**GLYMA_08G015300 – Aquaporin PIP1-6 in Glycine max**

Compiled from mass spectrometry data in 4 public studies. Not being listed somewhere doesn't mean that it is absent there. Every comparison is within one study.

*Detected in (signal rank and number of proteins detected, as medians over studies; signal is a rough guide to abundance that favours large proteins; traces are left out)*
- leaf  #1100 of 4500 (2 studies, 840 to 1400)
- radicle  #1200 of 3100 (1 study)
- root  #2000 of 5500 (1 study)

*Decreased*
- first trifoliate leaves of soybean (Williams 82) seedlings grown hydroponically | low phosphate vs high phosphate | 1.7-fold (n=3)
- radicles of germinating soybean seeds | 50 mM CaCl2 vs water | 4.3-fold (n=3)